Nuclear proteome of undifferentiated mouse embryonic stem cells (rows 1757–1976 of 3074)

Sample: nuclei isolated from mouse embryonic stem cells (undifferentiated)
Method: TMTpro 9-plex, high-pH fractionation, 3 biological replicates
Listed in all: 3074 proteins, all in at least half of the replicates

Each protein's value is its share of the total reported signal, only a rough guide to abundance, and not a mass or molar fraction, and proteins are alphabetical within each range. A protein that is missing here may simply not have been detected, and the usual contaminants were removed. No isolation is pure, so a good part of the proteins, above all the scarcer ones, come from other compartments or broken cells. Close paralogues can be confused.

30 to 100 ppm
gene,name,annotated in
Adss2,Adenylosuccinate synthetase isozyme 2,cytoplasm and mitochondrion
Afdn,Afadin,
Agfg1,Arf-GAP domain and FG repeat-containing protein 1,
Ahnak2,AHNAK nucleoprotein 2,
Aif1l,Allograft inflammatory factor 1-like,
Anapc1,Anaphase-promoting complex subunit 1,
Anp32e,Acidic leucine-rich nuclear phosphoprotein 32 family member E,cytoplasm and nucleus
Anxa2,Annexin A2,secreted and extracellular space
Arhgap17,Rho GTPase-activating protein 17,membrane and cytoplasm
Arpc5l,Actin-related protein 2/3 complex subunit 5-like protein,cytoplasm and cytoskeleton
Asah1,Acid ceramidase,lysosome and secreted
Ass1,Argininosuccinate synthase,cytoplasm and cytosol
Atf1,Cyclic AMP-dependent transcription factor ATF-1,nucleus
Atp2a2,Sarcoplasmic/endoplasmic reticulum calcium ATPase 2,endoplasmic reticulum and sarcoplasmic reticulum membrane
Atp5mg,"ATP synthase F(0) complex subunit g, mitochondrial",mitochondrion
Atxn7l3,Ataxin-7-like protein 3,nucleus
Bbx,HMG box transcription factor BBX,nucleus
Bdp1,Transcription factor TFIIIB component B'' homolog,nucleus
Brpf1,"Bromodomain and PHD finger containing, 1",
Caap1,Caspase activity and apoptosis inhibitor 1,
Cab39,Calcium-binding protein 39,cytoplasm
Ccdc160,Coiled-coil domain-containing protein 160,
Ccnb2,G2/mitotic-specific cyclin-B2,
Cd2ap,CD2-associated protein,
Cdc37,Hsp90 co-chaperone Cdc37,cytoplasm
Cdc42bpb,Serine/threonine-protein kinase MRCK beta,cytoplasm and cell membrane
Cdc42ep4,Cdc42 effector protein 4,endomembrane system and cytoplasm
Cdkn2aipnl,CDKN2AIP N-terminal-like protein,
Celf2,CUGBP Elav-like family member 2,
Cenph,Centromere protein H,nucleus and chromosome
Cep120,Centrosomal protein of 120 kDa,cytoplasm and cytoskeleton
Cep131,Centrosomal protein of 131 kDa,cytoplasm and cytoskeleton
Chmp3,Charged multivesicular body protein 3,cytoplasm and cytosol
Chrac1,Chromatin accessibility complex protein 1,nucleus
Ckb,Creatine kinase B-type,cytoplasm and cytosol
Clpb,Mitochondrial disaggregase,mitochondrion
Cnot10,CCR4-NOT transcription complex subunit 10,cytoplasm and nucleus
Coro1a,Coronin,
Cpap,Centrosomal P4.1-associated protein,cytoplasm and cytoskeleton
Cstf2,Cleavage stimulation factor subunit 2,nucleus
Ctnna3,Catenin alpha-3,cytoplasm and cytoskeleton
Cwc22,Pre-mRNA-splicing factor CWC22 homolog,
Cwc25,Pre-mRNA-splicing factor CWC25 homolog,nucleus
Cwc27,Spliceosome-associated protein CWC27 homolog,nucleus
Dctn5,Dynactin subunit 5,cytoplasm and cytoskeleton
Ddx41,Probable ATP-dependent RNA helicase DDX41,nucleus and cytoplasm
Ddx55,ATP-dependent RNA helicase DDX55,nucleus and nucleoplasm
Dhx30,ATP-dependent RNA helicase DHX30,cytoplasm and mitochondrion
Dhx33,ATP-dependent RNA helicase DHX33,nucleus and nucleolus
Dnajb11,DnaJ homolog subfamily B member 11,endoplasmic reticulum
Dpf1,Zinc finger protein neuro-d4,cytoplasm and nucleus
Drap1,Dr1-associated corepressor,nucleus
E2f6,Transcription factor E2F6,nucleus
Eif3b,Eukaryotic translation initiation factor 3 subunit B,cytoplasm and stress granule
Eif3i,Eukaryotic translation initiation factor 3 subunit I,cytoplasm
Eif6,Eukaryotic translation initiation factor 6,cytoplasm and nucleus
Elavl3,ELAV-like protein 3,
Elf2,ETS-related transcription factor Elf-2,
Emd,Emerin,nucleus
Enox1,Ecto-NOX disulfide-thiol exchanger 1,cell membrane and secreted
Epn2,Epsin-2,
Etfa,"Electron transfer flavoprotein subunit alpha, mitochondrial",mitochondrion
Etfb,Electron transfer flavoprotein subunit beta,mitochondrion
Exoc2,Exocyst complex component 2,midbody and midbody ring
Fam98a,Protein FAM98A,
Fblim1,Filamin-binding LIM protein 1,cell junction and focal adhesion
Fbxo28,F-box only protein 28,chromosome and centromere
Fra10ac1,Protein FRA10AC1 homolog,nucleus
Fzr1,Fizzy-related protein homolog,
Glis2,Zinc finger protein GLIS2,nucleus and cytoplasm
Gm14295,"Novel KRAB box and zinc finger, C2H2 type domain containing protein",
Gm28047,Cyclic AMP-dependent transcription factor ATF-7,
Got1,"Aspartate aminotransferase, cytoplasmic",cytoplasm
Guf1,"Translation factor Guf1, mitochondrial",mitochondrion
H1-0,Histone H1.0,nucleus and chromosome
Hnrnpul1,Heterogeneous nuclear ribonucleoprotein U-like protein 1,nucleus
Hprt1,Hypoxanthine-guanine phosphoribosyltransferase,cytoplasm
Ice2,Little elongation complex subunit 2,nucleus
Idh3g,"Isocitrate dehydrogenase [NAD] subunit gamma 1, mitochondrial",mitochondrion
Ino80b,INO80 complex subunit B,
Ints9,Integrator complex subunit 9,nucleus and cytoplasm
Intu,Protein inturned,cytoplasm and cell surface
Isg20l2,Interferon-stimulated 20 kDa exonuclease-like 2,
Jade3,Protein Jade-3,
Kansl2,KAT8 regulatory NSL complex subunit 2,
Kdm3a,Lysine-specific demethylase 3A,cytoplasm and nucleus
Kdm5a,Lysine-specific demethylase 5A,nucleus and nucleolus
Khdrbs3,"KH domain-containing, RNA-binding, signal transduction-associated protein 3",nucleus
Kif15,Kinesin-like protein KIF15,cytoplasm and cytoskeleton
Lad1,Ladinin-1,secreted and extracellular space
Lama1,Laminin subunit alpha-1,secreted and extracellular space
Larp1,La-related protein 1,
Lims1,LIM and senescent cell antigen-like-containing domain protein,
Lrch2,Leucine-rich repeat and calponin homology domain-containing protein 2,
Maff,Transcription factor MafF,nucleus
Map1a,Microtubule-associated protein 1A,
Map2,Microtubule-associated protein,
Mapk3,Mitogen-activated protein kinase 3,cytoplasm and nucleus
Mapre2,Microtubule-associated protein RP/EB family member 2,
Mbnl2,Muscleblind-like protein 2,nucleus and cytoplasm
Mcm10,Protein MCM10 homolog,nucleus
Mecp2,Methyl-CpG-binding protein 2,nucleus
Med23,Mediator of RNA polymerase II transcription subunit 23,nucleus
Med6,Mediator of RNA polymerase II transcription subunit 6,nucleus
Mesd,LDLR chaperone MESD,
Mrpl39,Large ribosomal subunit protein mL39,mitochondrion
Mrpl46,Large ribosomal subunit protein mL46,mitochondrion
Msantd3,Myb/SANT-like DNA-binding domain-containing protein 3,
Msi2,RNA-binding protein Musashi homolog 2,cytoplasm
Mtif2,"Translation initiation factor IF-2, mitochondrial",mitochondrion
Mycbp,c-Myc-binding protein,
Myh14,Myosin-14,
Myo1b,Unconventional myosin-Ib,
Naa25,"N-alpha-acetyltransferase 25, NatB auxiliary subunit",cytoplasm
Nelfe,Negative elongation factor E,nucleus and chromosome
Nherf1,Na(+)/H(+) exchange regulatory cofactor NHE-RF1,cytoplasm and apical cell membrane
Nsrp1,Nuclear speckle splicing regulatory protein 1,nucleus
Nup188,Nucleoporin NUP188,nucleus and nuclear pore complex
Oard1,ADP-ribose glycohydrolase OARD1,nucleus and nucleoplasm
Oat,"Ornithine aminotransferase, mitochondrial",mitochondrion
Ola1,Obg-like ATPase 1,cytoplasm and nucleus
Pard3,Pard3 protein,
Parp2,Poly [ADP-ribose] polymerase 2,nucleus and chromosome
Parva,Alpha-parvin,cell junction and focal adhesion
Pcbp4,Poly(rC)-binding protein 4,cytoplasm
Phb1,Prohibitin 1,mitochondrion and nucleus
Phc1,Polyhomeotic-like protein 1,nucleus
Phc2,Polyhomeotic-like protein 2,nucleus
Pknox1,Homeobox protein PKNOX1,
Pold3,DNA polymerase delta subunit 3,
Polr2c,DNA-directed RNA polymerase II subunit RPB3,nucleus
Polr2j,DNA-directed RNA polymerase II subunit RPB11,
Polr2l,"DNA-directed RNA polymerases I, II, and III subunit RPABC5",nucleus and nucleolus
Ppa1,Inorganic pyrophosphatase,cytoplasm
Ppan,Suppressor of SWI4 1 homolog,nucleus and nucleolus
Ppip5k2,Inositol hexakisphosphate and diphosphoinositol-pentakisphosphate kinase 2,cytoplasm and cytosol
Ppm1d,Protein phosphatase 1D,nucleus and cytoplasm
Ppp1r8,Nuclear inhibitor of protein phosphatase 1,nucleus
Ppp1r9a,"Protein phosphatase 1, regulatory subunit 9A",
Ppp4r3a,Serine/threonine-protein phosphatase 4 regulatory subunit 3A,
Prdm15,PR domain zinc finger protein 15,nucleus
Prdm2,"PR domain-containing 2, with ZNF domain",
Prim1,DNA primase small subunit,
Prim2,DNA primase large subunit,
Prph,Peripherin,cytoplasm and cytoskeleton
Prpsap1,Phosphoribosyl pyrophosphate synthase-associated protein 1,
Prr14l,Proline-rich 14-like,
Psma2,Proteasome subunit alpha type-2,cytoplasm and nucleus
Psmc2,26S proteasome AAA-ATPase subunit RPT1,
Psmd10,26S proteasome non-ATPase regulatory subunit 10,cytoplasm and nucleus
Psmd11,26S proteasome non-ATPase regulatory subunit 11,
Psmd4,26S proteasome non-ATPase regulatory subunit 4,
Pum2,Pumilio homolog 2,
Rab7a,Ras-related protein Rab-7a,cytoplasmic vesicle and phagosome membrane
Rad23b,UV excision repair protein RAD23 homolog B,nucleus and cytoplasm
Rad51ap1,RAD51-associated protein 1,
Rb1,Retinoblastoma-associated protein,nucleus and cytoplasm
Rbm7,RNA-binding protein 7,nucleus and nucleoplasm
Rfc5,Replication factor C subunit 5,nucleus
Ring1,E3 ubiquitin-protein ligase RING1,nucleus
Rnaseh2b,Ribonuclease H2 subunit B,nucleus
Rnf113a2,Ring finger protein 113A2,
Rpl36,Large ribosomal subunit protein eL36,cytoplasm and cytosol
Rpp25,Ribonuclease P protein subunit p25,nucleus and nucleolus
Rps23,Small ribosomal subunit protein uS12,cytoplasm and cytosol
Rsrc1,Serine/Arginine-related protein 53,
Rsrc2,Arginine/serine-rich coiled-coil protein 2,
S100pbp,S100P-binding protein,nucleus
Scfd1,Sec1 family domain-containing protein 1,cytoplasm and endoplasmic reticulum
Setd2,Histone-lysine N-methyltransferase SETD2,nucleus and chromosome
Sf3b5,Splicing factor 3B subunit 5,nucleus
Sfr1,Swi5-dependent recombination DNA repair protein 1 homolog,nucleus
Sh3pxd2b,SH3 and PX domain-containing protein 2B,cytoplasm and cell projection
Sipa1l1,Signal-induced proliferation-associated 1-like protein 1,cytoplasm and cytoskeleton
Sirt6,NAD-dependent protein deacylase sirtuin-6,nucleus and chromosome
Ska1,SKA complex subunit 1,cytoplasm and cytoskeleton
Slain2,SLAIN motif-containing protein 2,cytoplasm and cytoskeleton
Smap,Small acidic protein,
Smarca2,SWI/SNF-related matrix-associated actin-dependent regulator of chromatin subfamily A member 2,nucleus
Smarcd3,SWI/SNF-related matrix-associated actin-dependent regulator of chromatin subfamily D member 3,nucleus
Smyd3,Histone-lysine N-methyltransferase SMYD3,cytoplasm and nucleus
Snrnp48,U11/U12 small nuclear ribonucleoprotein 48 kDa protein,
Spag7,Sperm-associated antigen 7,nucleus
Srp54,Signal recognition particle subunit SRP54,nucleus and cytoplasm
Ss18,Protein SSXT,
Ssr4,Signal sequence receptor subunit delta,
Sugp2,SURP and G-patch domain-containing protein 2,nucleus
Tacc2,Transforming acidic coiled-coil-containing protein 2,
Taf3,Transcription initiation factor TFIID subunit 3,nucleus
Tagln3,Transgelin-3,
Taok2,Serine/threonine-protein kinase TAO2,cytoplasmic vesicle membrane and cytoplasm
Tfe3,Transcription factor E3,
Tgif1,Homeobox protein TGIF1,
Thap11,THAP domain-containing protein 11,nucleus and cytoplasm
Tinf2,TERF1-interacting nuclear factor 2,
Tma16,Translation machinery-associated protein 16,nucleus
Trim39,E3 ubiquitin-protein ligase TRIM39,cytoplasm and cytosol
Trim6,Tripartite motif-containing protein 6,cytoplasm
Trmt2a,tRNA (uracil-5-)-methyltransferase homolog A,cytoplasm and cytosol
Tubb2a,Tubulin beta-2A chain,cytoplasm and cytoskeleton
Tubb3,Tubulin beta-3 chain,cytoplasm and cytoskeleton
Txn,Thioredoxin,nucleus and cytoplasm
Ubn1,Ubinuclein-1,nucleus and nucleoplasm
Uhrf2,E3 ubiquitin-protein ligase UHRF2,nucleus and chromosome
Uimc1,BRCA1-A complex subunit RAP80,nucleus
Upf1,Regulator of nonsense transcripts 1,cytoplasm and p-body
Uqcrb,Cytochrome b-c1 complex subunit 7,
Usp10,Ubiquitin carboxyl-terminal hydrolase 10,cytoplasm and nucleus
Usp15,Ubiquitin carboxyl-terminal hydrolase 15,cytoplasm and nucleus
Usp3,Ubiquitin carboxyl-terminal hydrolase 3,nucleus and cytoplasm
Usp8,Ubiquitin carboxyl-terminal hydrolase 8,
Wwp2,NEDD4-like E3 ubiquitin-protein ligase WWP2,nucleus
Xpc,DNA repair protein complementing XP-C cells homolog,nucleus and chromosome
Xrcc5,X-ray repair cross-complementing protein 5,nucleus and nucleolus
Zbtb11,Zinc finger and BTB domain-containing protein 11,nucleus and nucleolus
Zeb1,Zinc finger E-box-binding homeobox 1,nucleus
Zfp977,Zinc finger protein 977,
Zfp997,Zinc finger protein 997,
Znf574,Zinc finger protein 574,nucleus
Znf592,Zinc finger protein 592,nucleus